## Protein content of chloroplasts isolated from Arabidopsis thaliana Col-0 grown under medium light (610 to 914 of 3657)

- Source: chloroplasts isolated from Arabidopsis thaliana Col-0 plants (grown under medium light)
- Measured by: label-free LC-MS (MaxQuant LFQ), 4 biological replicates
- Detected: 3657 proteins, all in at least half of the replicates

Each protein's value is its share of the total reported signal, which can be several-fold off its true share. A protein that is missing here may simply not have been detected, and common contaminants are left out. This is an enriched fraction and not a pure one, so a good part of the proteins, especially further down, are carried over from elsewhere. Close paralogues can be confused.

id,name,share (%),seen in
RPS19C/RPS19B,Small ribosomal subunit protein eS19x,0.025,4/4
LEC,Lectin-like protein LEC,0.025,4/4
CYTC-1,Cytochrome c-1,0.025,4/4
AAE15,"Long-chain-fatty-acid--[acyl-carrier-protein] ligase AEE15, chloroplastic",0.025,4/4
RPL9D,Large ribosomal subunit protein uL6x,0.025,3/4
UCRY,"Cytochrome b-c1 complex subunit 10, mitochondrial",0.025,4/4
FLOT2,Flotillin-like protein 2,0.025,4/4
TIF3C1,Eukaryotic translation initiation factor 3 subunit C,0.025,4/4
HP30-1,Chloroplastic import inner membrane translocase subunit HP30-1,0.025,4/4
CPN10,"10 kDa chaperonin, mitochondrial",0.025,4/4
At3g58610,"Ketol-acid reductoisomerase, chloroplastic",0.025,4/4
KAB1,Probable voltage-gated potassium channel subunit beta,0.025,4/4
RPS8A,Small ribosomal subunit protein eS8z,0.025,4/4
DIM,Delta(24)-sterol reductase,0.025,4/4
VHA-a3,V-type proton ATPase subunit a3,0.025,4/4
P5CSA,Delta-1-pyrroline-5-carboxylate synthase A,0.025,4/4
TERC,"Thylakoid membrane protein TERC, chloroplastic",0.025,4/4
neoAT4G00860.11,Arabidopsis thaliana ozone-induced protein 1,0.025,4/4
At3g12800,"Peroxisomal 2,4-dienoyl-CoA reductase [(3E)-enoyl-CoA-producing]",0.025,4/4
CBR1,NADH--cytochrome b5 reductase 1,0.025,4/4
At1g32060,"Phosphoribulokinase, chloroplastic",0.024,4/4
CPN20,"20 kDa chaperonin, chloroplastic",0.024,4/4
ISPH,"4-hydroxy-3-methylbut-2-enyl diphosphate reductase, chloroplastic",0.024,4/4
At3g28220,TRAF-like family protein,0.024,4/4
RIDA,"Reactive Intermediate Deaminase A, chloroplastic",0.024,4/4
VHA-d1/VHA-d2,V-type proton ATPase subunit d1,0.024,4/4
AT1G45201.2,"ARABIDOPSIS THALIANA TRIACYLGLYCEROL LIPASE-LIKE 1,triacylglycerol lipase-like 1",0.024,4/4
At5g39410,Probable mitochondrial saccharopine dehydrogenase-like oxidoreductase At5g39410,0.024,4/4
At5g47840,"Adenylate kinase 2, chloroplastic",0.024,4/4
YMF19,ATP synthase protein YMF19,0.024,4/4
GRF4,14-3-3-like protein GF14 phi,0.024,4/4
RPL13B,Large ribosomal subunit protein eL13z,0.024,4/4
HPR,"Glycerate dehydrogenase HPR, peroxisomal",0.024,4/4
SDH1-1,"Succinate dehydrogenase [ubiquinone] flavoprotein subunit 1, mitochondrial",0.024,4/4
BAM3,"Beta-amylase 3, chloroplastic",0.024,4/4
MDH1/MDH2,"Malate dehydrogenase 1, cytoplasmic",0.024,4/4
GSTT1,Glutathione S-transferase T1,0.024,4/4
PAO,"Pheophorbide a oxygenase, chloroplastic",0.024,4/4
RBP45C,Polyadenylate-binding protein RBP45C,0.024,4/4
EGY1,"Probable zinc metalloprotease EGY1, chloroplastic",0.024,4/4
AT1G64650,Major facilitator superfamily protein,0.024,4/4
rps8,Small ribosomal subunit protein uS8c,0.024,4/4
GAMMACAL2,"Gamma carbonic anhydrase-like 2, mitochondrial",0.024,4/4
RABG3E,Ras-related protein RABG3e,0.023,4/4
KAS1,"3-oxoacyl-[acyl-carrier-protein] synthase I, chloroplastic",0.023,4/4
RPL7AB,Large ribosomal subunit protein eL8y,0.023,4/4
LTD,Protein LHCP TRANSLOCATION DEFECT,0.023,4/4
TMN2,Transmembrane 9 superfamily member 2,0.023,4/4
HSP70-14,Heat shock 70 kDa protein 14,0.023,4/4
AT2G24420,DNA repair ATPase-like protein,0.023,4/4
HXK1,Hexokinase-1,0.023,4/4
H2B/At3g46030/At5g02570,Histone H2B.6,0.023,4/4
PED1,"3-ketoacyl-CoA thiolase 2, peroxisomal",0.023,4/4
TOC34,"Translocase of chloroplast 34, chloroplastic",0.023,4/4
At5g08530,"NADH dehydrogenase [ubiquinone] flavoprotein 1, mitochondrial",0.023,4/4
GLL23,Inactive GDSL esterase/lipase-like protein 23,0.023,4/4
At4g26910,"Dihydrolipoyllysine-residue succinyltransferase component of 2-oxoglutarate dehydrogenase complex 2, mitochondrial",0.023,4/4
ABCG36/ABCG35,ABC transporter G family member 36,0.023,4/4
At4g27700,"Rhodanese-like domain-containing protein 14, chloroplastic",0.023,4/4
At5g27670,Probable histone H2A.5,0.023,4/4
ADNT1,Mitochondrial adenine nucleotide transporter ADNT1,0.023,4/4
DIR20,Dirigent protein 20,0.023,4/4
neoAT1G79440.11,,0.023,4/4
RABG3F,Ras-related protein RABG3f,0.023,4/4
MBF1A/MBF1B,Multiprotein-bridging factor 1a,0.023,4/4
CPK3,Calcium-dependent protein kinase 3,0.023,4/4
neoAT4G28025.21,,0.023,4/4
CTIMC,"Triosephosphate isomerase, cytosolic",0.023,4/4
AT1G04850,ubiquitin-associated (UBA)/TS-N domain-containing protein,0.023,4/4
At4g02580,"NADH dehydrogenase [ubiquinone] flavoprotein 2, mitochondrial",0.023,4/4
RH26,DEAD-box ATP-dependent RNA helicase 26,0.023,4/4
GYRBC,"DNA gyrase subunit B, chloroplastic",0.023,4/4
AT1G70770.2,transmembrane protein (Protein of unknown function DUF2359%2C transmembrane),0.022,4/4
At3g15980,Coatomer subunit beta'-3,0.022,4/4
CPFTSY,"Cell division protein FtsY homolog, chloroplastic",0.022,4/4
RPT5A,26S proteasome regulatory subunit 6A homolog A,0.022,4/4
RPL26A,Large ribosomal subunit protein uL24z,0.022,4/4
SUN1,SUN domain-containing protein 1,0.022,4/4
CLPX1,"CLP protease regulatory subunit CLPX1, mitochondrial",0.022,4/4
At1g29470,Probable methyltransferase PMT24,0.022,4/4
FLOT1,Flotillin-like protein 1,0.022,4/4
neoAT2G04039.11,DUF2996 family protein,0.022,4/4
SGT1B,Protein SGT1 homolog B,0.022,4/4
At2g33220/MEE4,NADH dehydrogenase [ubiquinone] 1 alpha subcomplex subunit 13-B,0.022,4/4
GEBPL,GLABROUS1 enhancer-binding protein-like,0.022,4/4
CHL,Chloroplastic lipocalin,0.022,4/4
CLPB3,"Chaperone protein ClpB3, chloroplastic",0.022,4/4
EGC2,EG45-like domain containing protein 2,0.022,4/4
CHC2,Clathrin heavy chain 2,0.022,4/4
NAA15,N-terminal acetyltransferase A complex auxiliary subunit NAA15,0.022,4/4
RAN1/RAN3/RAN2,GTP-binding nuclear protein Ran-1,0.022,4/4
PGDH1,"D-3-phosphoglycerate dehydrogenase 1, chloroplastic",0.022,4/4
EMB3004,"Bifunctional 3-dehydroquinate dehydratase/shikimate dehydrogenase, chloroplastic",0.022,4/4
ndhF,"NAD(P)H-quinone oxidoreductase subunit 5, chloroplastic",0.022,4/4
RPL10A,Large ribosomal subunit protein uL16z,0.022,4/4
PFP-BETA1,Pyrophosphate--fructose 6-phosphate 1-phosphotransferase subunit beta 1,0.022,4/4
NIA2,Nitrate reductase [NADH] 2,0.022,4/4
RPS11A,Small ribosomal subunit protein uS17z,0.022,4/4
HSP90-3,Heat shock protein 90-3,0.021,4/4
At5g66470,"GTPase ERA-like, chloroplastic",0.021,4/4
ACO4,1-aminocyclopropane-1-carboxylate oxidase 4,0.021,4/4
RPS15A,Small ribosomal subunit protein uS19u,0.021,4/4
IPK,Isopentenyl phosphate kinase,0.021,4/4
MIC60,"MICOS complex subunit MIC60, mitochondrial",0.021,4/4
AT1G50450,Saccharopine dehydrogenase,0.021,4/4
LACS6,"Long chain acyl-CoA synthetase 6, peroxisomal",0.021,4/4
FBA5,"Fructose-bisphosphate aldolase 5, cytosolic",0.021,4/4
CSY4,"Citrate synthase 4, mitochondrial",0.021,4/4
MDAR4,"Monodehydroascorbate reductase 4, peroxisomal",0.021,4/4
AT3G11400,eukaryotic translation initiation factor 3G1,0.021,4/4
LHCA5,"Photosystem I chlorophyll a/b-binding protein 5, chloroplastic",0.021,4/4
APX1,"L-ascorbate peroxidase 1, cytosolic",0.021,4/4
RPS4B/RPS4A,Small ribosomal subunit protein eS4y,0.021,4/4
STIC2,"Nucleoid-associated protein At2g24020, chloroplastic",0.021,4/4
CP12-1,"Calvin cycle protein CP12-1, chloroplastic",0.021,4/4
neoAT1G56050.11,,0.021,4/4
At5g43830,aluminum induced protein with YGL and LRDR motifs,0.021,4/4
FAD6,"Omega-6 fatty acid desaturase, chloroplastic",0.021,4/4
APA1,Aspartic proteinase A1,0.021,4/4
MSBP2,Membrane steroid-binding protein 2,0.021,4/4
FAX2,"Protein FATTY ACID EXPORT 2, chloroplastic",0.021,4/4
RPL22C,Large ribosomal subunit protein eL22y,0.021,4/4
ASP1,"Aspartate aminotransferase, mitochondrial",0.021,4/4
neoAT3G27160.11,GLUCOSE HYPERSENSITIVE 1,0.02,4/4
At2g40290,Eukaryotic translation initiation factor 2 subunit alpha homolog,0.02,4/4
AT3G28300.1,,0.02,4/4
GAD2,Glutamate decarboxylase 2,0.02,4/4
AT1G10590,Nucleic acid-binding%2C OB-fold-like protein,0.02,4/4
AT1G73110,P-loop containing nucleoside triphosphate hydrolases superfamily protein,0.02,4/4
CHLD,"Magnesium-chelatase subunit ChlD, chloroplastic",0.02,4/4
DPE2,4-alpha-glucanotransferase DPE2,0.02,4/4
At2g28430,zinc finger%2C C3HC4 type family protein,0.02,4/4
At5g11770,"NADH dehydrogenase [ubiquinone] iron-sulfur protein 7, mitochondrial",0.02,4/4
CIP1,COP1-interactive protein 1,0.02,4/4
At5g35170,"Adenylate kinase 5, chloroplastic",0.02,4/4
MPC1,Mitochondrial pyruvate carrier 1,0.02,4/4
LPD2/LPD1,"Dihydrolipoyl dehydrogenase 2, chloroplastic",0.02,4/4
AT5G35680,Nucleic acid-binding%2C OB-fold-like protein,0.02,4/4
BTR1,Protein BTR1,0.02,4/4
At5g05010,Coatomer subunit delta,0.02,4/4
SOT16,Cytosolic sulfotransferase 16,0.02,4/4
RPS3AB,Small ribosomal subunit protein eS1y,0.02,4/4
DSP4,"Phosphoglucan phosphatase DSP4, chloroplastic",0.02,4/4
CYP21-4,Peptidyl-prolyl cis-trans isomerase CYP21-4,0.02,4/4
At5g47890,NADH dehydrogenase [ubiquinone] 1 alpha subcomplex subunit 2,0.02,4/4
AT1G55450,S-adenosyl-L-methionine-dependent methyltransferases superfamily protein,0.02,4/4
PDX13,Pyridoxal 5'-phosphate synthase subunit PDX1.3,0.02,4/4
AT4G13730,Ypt/Rab-GAP domain of gyp1p superfamily protein,0.02,4/4
At1g17220,"Translation initiation factor IF-2, chloroplastic",0.02,4/4
VHA-G2,V-type proton ATPase subunit G2,0.02,4/4
TOC33,"Translocase of chloroplast 33, chloroplastic",0.02,4/4
AT2G36145,Expressed protein,0.02,4/4
AT4G27585,stomatin-like protein 1,0.02,4/4
TIR,Toll/interleukin-1 receptor-like protein,0.02,4/4
ATP4,ATP synthase protein MI25,0.02,4/4
SFR2,"Galactolipid galactosyltransferase SFR2, chloroplastic",0.02,4/4
TL17,"Thylakoid lumenal 17.4 kDa protein, chloroplastic",0.019,4/4
NAA10,N-terminal acetyltransferase A complex catalytic subunit NAA10,0.019,4/4
RBP45B,Polyadenylate-binding protein RBP45B,0.019,4/4
At1g76810,eukaryotic translation initiation factor 2 (eIF-2) family protein,0.019,4/4
HP30-2,Chloroplastic import inner membrane translocase subunit HP30-2,0.019,4/4
AT1G18060,microbial collagenase,0.019,4/4
SAR1B,Small COPII coat GTPase SAR1B,0.019,4/4
RH38,DEAD-box ATP-dependent RNA helicase 38,0.019,4/4
PPD6,"PsbP domain-containing protein 6, chloroplastic",0.019,4/4
VCS,Enhancer of mRNA-decapping protein 4,0.019,4/4
TOL1,TOM1-like protein 1,0.019,4/4
FTSH11,"ATP-dependent zinc metalloprotease FTSH 11, chloroplastic/mitochondrial",0.019,4/4
RHD3,Protein ROOT HAIR DEFECTIVE 3,0.019,4/4
ACA4,"Calcium-transporting ATPase 4, plasma membrane-type",0.019,4/4
AMC4,Metacaspase-4,0.019,4/4
FAB2,"Stearoyl-[acyl-carrier-protein] 9-desaturase 7, chloroplastic",0.019,4/4
GSTF10,Glutathione S-transferase F10,0.019,4/4
KIN2,Stress-induced protein KIN2,0.019,4/4
HSP90-5,"Heat shock protein 90-5, chloroplastic",0.019,4/4
DRP2A,Dynamin-2A,0.019,4/4
PSA3,"Photosystem I assembly factor PSA3, chloroplastic",0.019,4/4
ECA4,"Calcium-transporting ATPase 4, endoplasmic reticulum-type",0.019,4/4
ADS3,"Palmitoyl-monogalactosyldiacylglycerol delta-7 desaturase, chloroplastic",0.019,4/4
At3g55800,"Sedoheptulose-1,7-bisphosphatase, chloroplastic",0.019,4/4
QCR7-1,"Cytochrome b-c1 complex subunit 7-1, mitochondrial",0.019,4/4
XPO1,Protein EXPORTIN 1A,0.019,4/4
AT1G65230,transmembrane protein%2C putative (DUF2358),0.019,4/4
GSL-OH,Probable 2-oxoacid dependent dioxygenase,0.019,4/4
AIM1,Peroxisomal fatty acid beta-oxidation multifunctional protein AIM1,0.019,4/4
MKK5,Mitogen-activated protein kinase kinase 5,0.019,4/4
EIF2B,Eukaryotic translation initiation factor 2 subunit beta,0.019,4/4
AT1G67350,NADH-ubiquinone oxidoreductase,0.019,4/4
PDIL2-3,Protein disulfide-isomerase 2-3,0.018,4/4
PBP1/PBP2,PYK10-binding protein 1,0.018,4/4
CP31A,"31 kDa ribonucleoprotein, chloroplastic",0.018,4/4
ALDH12A1,"Delta-1-pyrroline-5-carboxylate dehydrogenase 12A1, mitochondrial",0.018,4/4
TIC22,"Protein TIC 22, chloroplastic",0.018,4/4
SS1,"Starch synthase 1, chloroplastic/amyloplastic",0.018,4/4
FC2,"Ferrochelatase-2, chloroplastic",0.018,4/4
RPP2B,Large ribosomal subunit protein P2y,0.018,4/4
PAB4,Polyadenylate-binding protein 4,0.018,4/4
UMK3,UMP-CMP kinase 3,0.018,4/4
TIF3I1,Eukaryotic translation initiation factor 3 subunit I,0.018,4/4
SMT1,Cycloartenol-C-24-methyltransferase,0.018,4/4
PSY1,"Phytoene synthase 1, chloroplastic",0.018,4/4
At3g20670,Probable histone H2A.2,0.018,4/4
AT1G18070,Translation elongation factor EF1A/initiation factor IF2gamma family protein,0.018,4/4
AT3G07480.1,2Fe-2S ferredoxin-like superfamily protein,0.018,4/4
CICDH,Cytosolic isocitrate dehydrogenase [NADP],0.018,4/4
LTA2,"Dihydrolipoyllysine-residue acetyltransferase component 4 of pyruvate dehydrogenase complex, chloroplastic",0.018,4/4
PPT1,"Phosphoenolpyruvate/phosphate translocator 1, chloroplastic",0.018,4/4
At1g27090,glycine-rich protein,0.018,4/4
GB210,Nuclear pore complex protein GP210,0.018,4/4
ALB4,"ALBINO3-like protein 1, chloroplastic",0.018,4/4
At3g13860,"Chaperonin CPN60-like 2, mitochondrial",0.018,4/4
SPS2,"Solanesyl diphosphate synthase 2, chloroplastic",0.018,4/4
RPL19A,Large ribosomal subunit protein eL19x,0.018,4/4
At5g23920,transmembrane protein,0.018,4/4
RPS10C/RPS10A,Small ribosomal subunit protein eS10x,0.018,4/4
At2g17695,UPF0548 protein At2g17695,0.018,4/4
CPN60B2,"Chaperonin 60 subunit beta 2, chloroplastic",0.018,4/4
RABA4B,Ras-related protein RABA4b,0.018,4/4
NMT2,Phosphoethanolamine N-methyltransferase 2,0.018,4/4
GPX2,Probable glutathione peroxidase 2,0.018,4/4
CGL160,"Protein CONSERVED ONLY IN THE GREEN LINEAGE 160, chloroplastic",0.018,4/4
NAD7,NADH dehydrogenase [ubiquinone] iron-sulfur protein 2,0.018,4/4
RPL8A/RPL8C,Large ribosomal subunit protein uL2z,0.018,4/4
GDPDL1,Glycerophosphodiester phosphodiesterase GDPDL1,0.018,4/4
GAMMACA2,"Gamma carbonic anhydrase 2, mitochondrial",0.018,4/4
NDC1,"Alternative NAD(P)H-ubiquinone oxidoreductase C1, chloroplastic/mitochondrial",0.018,4/4
AT5G48790,LOW PSII ACCUMULATION protein (DUF1995),0.018,4/4
At1g43560,"Thioredoxin Y2, chloroplastic",0.017,4/4
ABC1K3,"Protein ACTIVITY OF BC1 COMPLEX KINASE 3, chloroplastic",0.017,4/4
PHB6,"Prohibitin-6, mitochondrial",0.017,4/4
TUBB4,Tubulin beta-4 chain,0.017,4/4
BIG5,Brefeldin A-inhibited guanine nucleotide-exchange protein 5,0.017,4/4
RPL29,Large ribosomal subunit protein uL29c,0.017,4/4
neoAT5G42090.11,Lung seven transmembrane receptor family protein,0.017,4/4
AT3G50590.2,Transducin/WD40 repeat-like superfamily protein,0.017,4/4
NAD-ME1,"NAD-dependent malic enzyme 1, mitochondrial",0.017,4/4
AT2G27290,FAM210B-like protein%2C putative (DUF1279),0.017,4/4
AT3G09580,FAD/NAD(P)-binding oxidoreductase family protein,0.017,4/4
At1g55160,WAS/WASL-interacting family protein,0.017,4/4
VPS32.2,Vacuolar protein sorting-associated protein 32 homolog 2,0.017,4/4
RABB1C,Ras-related protein RABB1c,0.017,4/4
At1g56110,homolog of nucleolar protein NOP56,0.017,4/4
SAMC1,"S-adenosylmethionine carrier 1, chloroplastic/mitochondrial",0.017,4/4
AT2G17972,transmembrane protein,0.017,4/4
RABD2C/RABD2B,Ras-related protein RABD2c,0.017,4/4
SDH2-1,"Succinate dehydrogenase [ubiquinone] iron-sulfur subunit 1, mitochondrial",0.017,4/4
AT4G31340,myosin heavy chain-like protein,0.017,4/4
AT1G04170,eukaryotic translation initiation factor 2 gamma subunit,0.017,4/4
NDB2,"External alternative NAD(P)H-ubiquinone oxidoreductase B2, mitochondrial",0.017,4/4
RPS20A,Small ribosomal subunit protein uS10z/uS10x,0.017,4/4
NOP5-2,Probable nucleolar protein 5-2,0.017,4/4
CLSC5,Probable methyltransferase At1g29790,0.017,4/4
At2g21160,Translocon-associated protein subunit alpha,0.017,4/4
neoAT5G42150.11,Glutathione S-transferase family protein,0.017,4/4
At1g66820,glycine-rich protein,0.017,4/4
neoAT5G04750.11,F1F0-ATPase inhibitor protein,0.017,4/4
MIRO1,Mitochondrial Rho GTPase 1,0.017,4/4
UXS4,UDP-glucuronic acid decarboxylase 4,0.016,4/4
VTE1,"Tocopherol cyclase, chloroplastic",0.016,4/4
SEC10a,Exocyst complex component SEC10a,0.016,4/4
NAD-ME2,"NAD-dependent malic enzyme 2, mitochondrial",0.016,4/4
AT3G09050,8-amino-7-oxononanoate synthase,0.016,4/4
At2g25830,Probable transcriptional regulatory protein At2g25830,0.016,4/4
ATP1,"Probable pterin-4-alpha-carbinolamine dehydratase, chloroplastic",0.016,3/4
ndhJ,"NAD(P)H-quinone oxidoreductase subunit J, chloroplastic",0.016,4/4
AT3G16040,Translation machinery associated TMA7,0.016,4/4
AAC2,"ADP,ATP carrier protein 2, mitochondrial",0.016,4/4
PNSL4,"Photosynthetic NDH subunit of lumenal location 4, chloroplastic",0.016,4/4
CHUP1,"Protein CHUP1, chloroplastic",0.016,4/4
neoAT3G56910.11,,0.016,4/4
VSR1,Vacuolar-sorting receptor 1,0.016,4/4
RPL28,Large ribosomal subunit protein bL28c,0.016,4/4
FZL,"Probable transmembrane GTPase FZO-like, chloroplastic",0.016,4/4
At1g04430,Probable methyltransferase PMT8,0.016,4/4
HIR3,Hypersensitive-induced response protein 3,0.016,4/4
OVA3,"Glutamate--tRNA ligase, chloroplastic/mitochondrial",0.016,4/4
PIP2-7,Aquaporin PIP2-7,0.016,4/4
AT5G20140,haem-binding protein 5,0.016,4/4
RPI3,"Probable ribose-5-phosphate isomerase 3, chloroplastic",0.016,4/4
At4g22670,FAM10 family protein At4g22670,0.016,4/4
ndhI,"NAD(P)H-quinone oxidoreductase subunit I, chloroplastic",0.016,4/4
GRXS16,"Bifunctional monothiol glutaredoxin-S16, chloroplastic",0.016,3/4
UBA1,Ubiquitin-activating enzyme E1 1,0.016,4/4
FIB2/FIB1,rRNA 2'-O-methyltransferase fibrillarin 2,0.016,4/4
XTH4,Xyloglucan endotransglucosylase/hydrolase protein 4,0.016,4/4
PRP39-1,Pre-mRNA-processing factor 39-1,0.016,4/4
HCF173,"Protein HIGH CHLOROPHYLL FLUORESCENCE PHENOTYPE 173, chloroplastic",0.016,4/4
TUBB7,Tubulin beta-7 chain,0.016,4/4
RBP47A,Polyadenylate-binding protein RBP47A,0.016,4/4
RPL28C,Large ribosomal subunit protein eL28y,0.016,4/4
PPC3-1.2,Probable protein phosphatase 2C 20,0.015,4/4
EIF4E1,Eukaryotic translation initiation factor 4E-1,0.015,4/4
CYP97A3,"Protein LUTEIN DEFICIENT 5, chloroplastic",0.015,4/4
BRO1,Vacuolar-sorting protein BRO1,0.015,4/4
CYP19-3,Peptidyl-prolyl cis-trans isomerase CYP19-3,0.015,4/4
ASNAP2,Alpha-soluble NSF attachment protein 2,0.015,4/4
CP33,"RNA-binding protein CP33, chloroplastic",0.015,4/4
UBP13,Ubiquitin C-terminal hydrolase 13,0.015,4/4
ERF1-2,Eukaryotic peptide chain release factor subunit 1-2,0.015,4/4
REC1,Protein REDUCED CHLOROPLAST COVERAGE 1,0.015,4/4
RPS13,Small ribosomal subunit protein uS13c,0.015,4/4
UBC35,Ubiquitin-conjugating enzyme E2 35,0.015,4/4
FQR1/At4g27270,NAD(P)H dehydrogenase (quinone) FQR1,0.015,4/4
neoAT5G08680.11,,0.015,4/4
AT4G31530,NAD(P)-binding Rossmann-fold superfamily protein,0.015,4/4